## Cytoplasmic tRNA 2-thiolation protein 1 (Ctu1), Drosophila melanogaster

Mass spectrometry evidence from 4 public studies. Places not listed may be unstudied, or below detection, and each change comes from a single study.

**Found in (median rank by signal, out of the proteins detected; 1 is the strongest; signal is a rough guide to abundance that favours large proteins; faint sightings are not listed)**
larva | rank 2700 of 5000 (1 study)
prepupa | rank 4500 of 6900 (1 study)

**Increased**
wing imaginal discs of third-instar larvae of Drosophila melanogaster | RpS3 heterozygous mutant vs wild type | 1.6x (n=3)

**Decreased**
dissected guts of adult male Drosophila melanogaster | P. entomophila infection (6 h) vs uninfected | 2x (n=5)
dissected guts of adult female Drosophila melanogaster | P. entomophila infection (16 h) vs uninfected | 2.2x (n=5)

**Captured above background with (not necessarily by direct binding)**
anti-GFP pull-downs from Drosophila S2 cells vs anti-GFP pull-downs from Drosophila S2 cells expressing GFP | detour:GFP pull-down vs GFP alone | quantified only in detour:GFP (n=3)